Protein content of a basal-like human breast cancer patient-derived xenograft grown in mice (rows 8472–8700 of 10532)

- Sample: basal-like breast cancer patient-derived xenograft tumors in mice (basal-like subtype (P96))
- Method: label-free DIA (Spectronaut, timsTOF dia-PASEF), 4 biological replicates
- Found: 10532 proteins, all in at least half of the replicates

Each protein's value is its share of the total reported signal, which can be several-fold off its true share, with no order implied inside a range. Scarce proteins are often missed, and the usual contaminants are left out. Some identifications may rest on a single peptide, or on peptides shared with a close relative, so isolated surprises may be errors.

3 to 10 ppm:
- ACAP3 (Arf-GAP with coiled-coil, ANK repeat and PH domain-containing protein 3) from Homo sapiens
- BAP1 (Ubiquitin carboxyl-terminal hydrolase BAP1) from Homo sapiens
- C18orf32 (UPF0729 protein C18orf32) from Homo sapiens
- CDC23 (Cell division cycle protein 23 homolog) from Homo sapiens
- CHCHD10 (Coiled-coil-helix-coiled-coil-helix domain-containing protein 10, mitochondrial) from Homo sapiens
- CLDN23 (Claudin-23) from Homo sapiens
- Dchs1 (Protocadherin-16) from Mus musculus
- DEPDC5 (GATOR1 complex protein DEPDC5) from Homo sapiens
- Dlg5 (Disks large homolog 5) from Mus musculus
- Echdc2 (Enoyl-CoA hydratase domain-containing protein 2, mitochondrial) from Mus musculus
- Eif4e (Eukaryotic translation initiation factor 4E) from Mus musculus
- FERRY3 (Ferry endosomal RAB5 effector complex subunit 3) from Homo sapiens
- GDAP1 (Ganglioside-induced differentiation-associated protein 1) from Homo sapiens
- Glb1 (Beta-galactosidase) from Mus musculus
- HACD4 (Very-long-chain (3R)-3-hydroxyacyl-CoA dehydratase 4) from Homo sapiens
- KATNB1 (Katanin p80 WD40 repeat-containing subunit B1) from Homo sapiens
- KCTD17 (BTB/POZ domain-containing protein KCTD17) from Homo sapiens
- LMTK2 (Serine/threonine-protein kinase LMTK2) from Homo sapiens
- MAGEB1 (Melanoma-associated antigen B1) from Homo sapiens
- MAPKBP1 (Mitogen-activated protein kinase-binding protein 1) from Homo sapiens
- Mcpt4 (Mast cell protease 4) from Mus musculus
- METTL18 (Histidine protein methyltransferase 1 homolog) from Homo sapiens
- MGLL (Monoglyceride lipase) from Homo sapiens
- Mycbp (c-Myc-binding protein) from Mus musculus
- MYL5 (Myosin light chain 5) from Homo sapiens
- MYORG (Myogenesis-regulating glycosidase) from Homo sapiens
- NUDT15 (Nucleotide triphosphate diphosphatase NUDT15) from Homo sapiens
- Oas3 (2'-5'-oligoadenylate synthase 3) from Mus musculus
- OBI1 (ORC ubiquitin ligase 1) from Homo sapiens
- OGFOD3 (2-oxoglutarate and iron-dependent oxygenase domain-containing protein 3) from Homo sapiens
- Pc (Pyruvate carboxylase, mitochondrial) from Mus musculus
- PEX11A (Peroxisomal membrane protein 11A) from Homo sapiens
- PHACTR2 (Phosphatase and actin regulator 2) from Homo sapiens
- Pip5k1c (Phosphatidylinositol 4-phosphate 5-kinase type-1 gamma) from Mus musculus
- Plcb3 (1-phosphatidylinositol 4,5-bisphosphate phosphodiesterase beta-3) from Mus musculus
- Ppp2r5a (Serine/threonine-protein phosphatase 2A 56 kDa regulatory subunit alpha isoform) from Mus musculus
- Prph (Peripherin) from Mus musculus
- Q8WUR0 (Protein C19orf12 homolog) from Mus musculus
- Rabgap1 (Rab GTPase-activating protein 1) from Mus musculus
- Rfk (Riboflavin kinase) from Mus musculus
- Snw1 (SNW domain-containing protein 1) from Mus musculus
- TMEM87B (Transmembrane protein 87B) from Homo sapiens
- Tns2 (Tensin-2) from Mus musculus
- TPCN1 (Two pore channel protein 1) from Homo sapiens
- TRIM13 (E3 ubiquitin-protein ligase TRIM13) from Homo sapiens
- Zhx2 (Zinc fingers and homeoboxes protein 2) from Mus musculus

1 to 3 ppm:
- Acat2 (Acetyl-CoA acetyltransferase, cytosolic) from Mus musculus
- ACD (Adrenocortical dysplasia protein homolog) from Homo sapiens
- ACE (Angiotensin-converting enzyme) from Homo sapiens
- ACYP2 (Acylphosphatase-2) from Homo sapiens
- Adgre5 (Adhesion G protein-coupled receptor E5) from Mus musculus
- Adrm1 (Proteasomal ubiquitin receptor ADRM1) from Mus musculus
- AKR1B10 (Aldo-keto reductase family 1 member B10) from Homo sapiens
- Akr1c13 (Aldo-keto reductase family 1 member C13) from Mus musculus
- ALMS1 (Centrosome-associated protein ALMS1) from Homo sapiens
- AMOT (Angiomotin) from Homo sapiens
- ANXA9 (Annexin A9) from Homo sapiens
- AP3M2 (AP-3 complex subunit mu-2) from Homo sapiens
- APC (Adenomatous polyposis coli protein) from Homo sapiens
- Arfgap1 (ADP-ribosylation factor GTPase-activating protein 1) from Mus musculus
- ARHGAP27 (Rho GTPase-activating protein 27) from Homo sapiens
- Arid5a (AT-rich interactive domain-containing protein 5A) from Mus musculus
- ARL13B (ADP-ribosylation factor-like protein 13B) from Homo sapiens
- Atp6v1d (V-type proton ATPase subunit D) from Mus musculus
- BCAR3 (Breast cancer anti-estrogen resistance protein 3) from Homo sapiens
- Bpifa2 (BPI fold-containing family A member 2) from Mus musculus
- Bpnt1 (3'(2'),5'-bisphosphate nucleotidase 1) from Mus musculus
- CCDC59 (Thyroid transcription factor 1-associated protein 26) from Homo sapiens
- CCDC92 (Coiled-coil domain-containing protein 92) from Homo sapiens
- CEP55 (Centrosomal protein of 55 kDa) from Homo sapiens
- CEP78 (Centrosomal protein of 78 kDa) from Homo sapiens
- Cfap418 (Cilia- and flagella-associated protein 418) from Mus musculus
- CFAP97 (Cilia- and flagella-associated protein 97) from Homo sapiens
- Col11a1 (Collagen alpha-1(XI) chain) from Mus musculus
- COL12A1 (Collagen alpha-1(XII) chain) from Homo sapiens
- Cpne2 (Copine-2) from Mus musculus
- Crb2 (Protein crumbs homolog 2) from Mus musculus
- Cstf2 (Cleavage stimulation factor subunit 2) from Mus musculus
- Ctdp1 (RNA polymerase II subunit A C-terminal domain phosphatase) from Mus musculus
- DALRD3 (DALR anticodon-binding domain-containing protein 3) from Homo sapiens
- DDX60 (Probable ATP-dependent RNA helicase DDX60) from Homo sapiens
- Dhrs7b (Dehydrogenase/reductase SDR family member 7B) from Mus musculus
- Dock7 (Dedicator of cytokinesis protein 7) from Mus musculus
- DTD2 (D-aminoacyl-tRNA deacylase 2) from Homo sapiens
- E2F5 (Transcription factor E2F5) from Homo sapiens
- Ehhadh (Peroxisomal bifunctional enzyme) from Mus musculus
- Eif2b2 (Translation initiation factor eIF2B subunit beta) from Mus musculus
- Eif2d (Eukaryotic translation initiation factor 2D) from Mus musculus
- ELK1 (ETS domain-containing protein Elk-1) from Homo sapiens
- Enpp1 (Ectonucleotide pyrophosphatase/phosphodiesterase family member 1) from Mus musculus
- EPS8 (Epidermal growth factor receptor kinase substrate 8) from Homo sapiens
- ERO1B (ERO1-like protein beta) from Homo sapiens
- Fadd (FAS-associated death domain protein) from Mus musculus
- FHIP1B (FHF complex subunit HOOK-interacting protein 1B) from Homo sapiens
- Fmr1 (Fragile X messenger ribonucleoprotein 1) from Mus musculus
- FRG1 (Protein FRG1) from Homo sapiens
- Gatad2a (Transcriptional repressor p66 alpha) from Mus musculus
- GEN1 (Flap endonuclease GEN homolog 1) from Homo sapiens
- Gps1 (COP9 signalosome complex subunit 1) from Mus musculus
- Grn (Progranulin) from Mus musculus
- Grwd1 (Glutamate-rich WD repeat-containing protein 1) from Mus musculus
- GTF2A2 (Transcription initiation factor IIA subunit 2) from Homo sapiens
- H1-3 (Histone H1.3) from Mus musculus
- HDAC10 (Polyamine deacetylase HDAC10) from Homo sapiens
- HERPUD1 (Homocysteine-responsive endoplasmic reticulum-resident ubiquitin-like domain member 1 protein) from Homo sapiens
- HIGD2A (HIG1 domain family member 2A, mitochondrial) from Homo sapiens
- HRH4 (Histamine H4 receptor) from Homo sapiens
- Hyi (Putative hydroxypyruvate isomerase) from Mus musculus
- Idi1 (Isopentenyl-diphosphate Delta-isomerase 1) from Mus musculus
- Ifi35 (Interferon-induced 35 kDa protein homolog) from Mus musculus
- Igf2r (Cation-independent mannose-6-phosphate receptor) from Mus musculus
- Iigp1 (Interferon-inducible GTPase 1) from Mus musculus
- Impdh2 (Inosine-5'-monophosphate dehydrogenase 2) from Mus musculus
- Inpp5e (Phosphatidylinositol polyphosphate 5-phosphatase type IV) from Mus musculus
- Itga6 (Integrin alpha-6) from Mus musculus
- JMJD1C (Probable JmjC domain-containing histone demethylation protein 2C) from Homo sapiens
- LDHD (Probable D-lactate dehydrogenase, mitochondrial) from Homo sapiens
- LGALS3BP (Galectin-3-binding protein) from Homo sapiens
- Lgals7 (Galectin-7) from Mus musculus
- Lyst (Lysosomal-trafficking regulator) from Mus musculus
- MAML1 (Mastermind-like protein 1) from Homo sapiens
- MAML2 (Mastermind-like protein 2) from Homo sapiens
- MAPK7 (Mitogen-activated protein kinase 7) from Homo sapiens
- MED11 (Mediator of RNA polymerase II transcription subunit 11) from Homo sapiens
- MGRN1 (E3 ubiquitin-protein ligase MGRN1) from Homo sapiens
- Mmp3 (Stromelysin-1) from Mus musculus
- Mov10 (Putative helicase MOV-10) from Mus musculus
- Mre11 (Double-strand break repair protein MRE11) from Mus musculus
- MRPL32 (Large ribosomal subunit protein bL32m) from Homo sapiens
- MSX2 (Homeobox protein MSX-2) from Homo sapiens
- MTBP (Mdm2-binding protein) from Homo sapiens
- Mtx1 (Metaxin-1) from Mus musculus
- Myo9b (Unconventional myosin-IXb) from Mus musculus
- Ncapd2 (Condensin complex subunit 1) from Mus musculus
- Ncstn (Nicastrin) from Mus musculus
- NEIL1 (Endonuclease 8-like 1) from Homo sapiens
- NFATC2 (Nuclear factor of activated T-cells, cytoplasmic 2) from Homo sapiens
- NOL12 (Nucleolar protein 12) from Homo sapiens
- NOSTRIN (Nostrin) from Homo sapiens
- Nploc4 (Nuclear protein localization protein 4 homolog) from Mus musculus
- NSD1 (Histone-lysine N-methyltransferase, H3 lysine-36 specific) from Homo sapiens
- NSMCE2 (E3 SUMO-protein ligase NSE2) from Homo sapiens
- Nub1 (NEDD8 ultimate buster 1) from Mus musculus
- Nxn (Nucleoredoxin) from Mus musculus
- OAS2 (2'-5'-oligoadenylate synthase 2) from Homo sapiens
- OGFOD2 (2-oxoglutarate and iron-dependent oxygenase domain-containing protein 2) from Homo sapiens
- Olfml3 (Olfactomedin-like protein 3) from Mus musculus
- OSBPL10 (Oxysterol-binding protein-related protein 10) from Homo sapiens
- Oxsr1 (Serine/threonine-protein kinase OSR1) from Mus musculus
- Pafah1b3 (Platelet-activating factor acetylhydrolase IB subunit alpha1) from Mus musculus
- Parvb (Beta-parvin) from Mus musculus
- PI4KAP2 (Putative phosphatidylinositol 4-kinase alpha-like protein P2) from Homo sapiens
- Pip4k2a (Phosphatidylinositol 5-phosphate 4-kinase type-2 alpha) from Mus musculus
- Plaa (Phospholipase A-2-activating protein) from Mus musculus
- PLAAT3 (Phospholipase A and acyltransferase 3) from Homo sapiens
- POC5 (Centrosomal protein POC5) from Homo sapiens
- PPIP5K1 (Inositol hexakisphosphate and diphosphoinositol-pentakisphosphate kinase 1) from Homo sapiens
- PPP1R14A (Protein phosphatase 1 regulatory subunit 14A) from Homo sapiens
- Ppp1r14b (Protein phosphatase 1 regulatory subunit 14B) from Mus musculus
- PRKAR2B (cAMP-dependent protein kinase type II-beta regulatory subunit) from Homo sapiens
- PRR15L (Proline-rich protein 15-like protein) from Homo sapiens
- Psme1 (Proteasome activator complex subunit 1) from Mus musculus
- Pter (N-acetyltaurine hydrolase) from Mus musculus
- PTGIS (Prostacyclin synthase) from Homo sapiens
- Ptk2 (Focal adhesion kinase 1) from Mus musculus
- PTPRS (Receptor-type tyrosine-protein phosphatase S) from Homo sapiens
- PTTG1/PTTG2 (Securin) from Homo sapiens
- PYROXD2 (Pyridine nucleotide-disulfide oxidoreductase domain-containing protein 2) from Homo sapiens
- Rab3gap1 (Rab3 GTPase-activating protein catalytic subunit) from Mus musculus
- Rab3il1 (Guanine nucleotide exchange factor for Rab-3A) from Mus musculus
- RAP1GAP (Rap1 GTPase-activating protein 1) from Homo sapiens
- RHBDF2 (Inactive rhomboid protein 2) from Homo sapiens
- Rnf169 (E3 ubiquitin-protein ligase RNF169) from Mus musculus
- RNF187 (E3 ubiquitin-protein ligase RNF187) from Homo sapiens
- Rock1 (Rho-associated protein kinase 1) from Mus musculus
- Rps6ka1 (Ribosomal protein S6 kinase alpha-1) from Mus musculus
- RRAS (Ras-related protein R-Ras) from Homo sapiens
- RWDD3 (RWD domain-containing protein 3) from Homo sapiens
- Safb2 (Scaffold attachment factor B2) from Mus musculus
- SAMD9 (Sterile alpha motif domain-containing protein 9) from Homo sapiens
- SERPINA3 (Alpha-1-antichymotrypsin) from Homo sapiens
- SERTAD4 (SERTA domain-containing protein 4) from Homo sapiens
- SKI (Ski oncogene) from Homo sapiens
- SLC34A2 (Sodium-dependent phosphate transport protein 2B) from Homo sapiens
- SLC7A6 (Y+L amino acid transporter 2) from Homo sapiens
- Smarca5 (SWI/SNF-related matrix-associated actin-dependent regulator of chromatin subfamily A member 5) from Mus musculus
- SMOC1 (SPARC-related modular calcium-binding protein 1) from Homo sapiens
- Snrnp200 (U5 small nuclear ribonucleoprotein 200 kDa helicase) from Mus musculus
- Snx27 (Sorting nexin-27) from Mus musculus
- SNX29 (Sorting nexin-29) from Homo sapiens
- SP1 (Transcription factor Sp1) from Homo sapiens
- Stau1 (Double-stranded RNA-binding protein Staufen homolog 1) from Mus musculus
- Stx7 (Syntaxin-7) from Mus musculus
- TBC1D2 (TBC1 domain family member 2A) from Homo sapiens
- TBC1D9 (TBC1 domain family member 9) from Homo sapiens
- Telo2 (Telomere length regulation protein TEL2 homolog) from Mus musculus
- TGIF2 (Homeobox protein TGIF2) from Homo sapiens
- Tjp3 (Tight junction protein ZO-3) from Mus musculus
- TMEM222 (Transmembrane protein 222) from Homo sapiens
- TMOD1 (Tropomodulin-1) from Homo sapiens
- TOPBP1 (DNA topoisomerase 2-binding protein 1) from Homo sapiens
- Tor1a (Torsin-1A) from Mus musculus
- Traf6 (TNF receptor-associated factor 6) from Mus musculus
- Trex1 (Three-prime repair exonuclease 1) from Mus musculus
- TREX1 (Three-prime repair exonuclease 1) from Homo sapiens
- TRIM59 (Tripartite motif-containing protein 59) from Homo sapiens
- TTC7A (Tetratricopeptide repeat protein 7A) from Homo sapiens
- TUBGCP5 (Gamma-tubulin complex component 5) from Homo sapiens
- TULP3 (Tubby-related protein 3) from Homo sapiens
- TUSC2 (Tumor suppressor candidate 2) from Homo sapiens
- Tut7 (Terminal uridylyltransferase 7) from Mus musculus
- TWNK (Twinkle mtDNA helicase) from Homo sapiens
- USP18 (Ubl carboxyl-terminal hydrolase 18) from Homo sapiens
- USP36 (Ubiquitin carboxyl-terminal hydrolase 36) from Homo sapiens
- Vps54 (Vacuolar protein sorting-associated protein 54) from Mus musculus
- Vrk3 (Serine/threonine-protein kinase VRK3) from Mus musculus
- WDR73 (Integrator complex assembly factor WDR73) from Homo sapiens
- WDR83 (WD repeat domain-containing protein 83) from Homo sapiens
- Wnk1 (Serine/threonine-protein kinase WNK1) from Mus musculus
- WNK2 (Serine/threonine-protein kinase WNK2) from Homo sapiens
- WNK4 (Serine/threonine-protein kinase WNK4) from Homo sapiens
- WWC1 (Protein KIBRA) from Homo sapiens
- YBEY (Endoribonuclease YbeY) from Homo sapiens
- YY1AP1 (YY1-associated protein 1) from Homo sapiens
- Zc3hav1 (Zinc finger CCCH-type antiviral protein 1) from Mus musculus
- Zc3hc1 (Zinc finger C3HC-type protein 1) from Mus musculus
- ZMAT4 (Zinc finger matrin-type protein 4) from Homo sapiens
- ZNF358 (Zinc finger protein 358) from Homo sapiens
- ZNF827 (Zinc finger protein 827) from Homo sapiens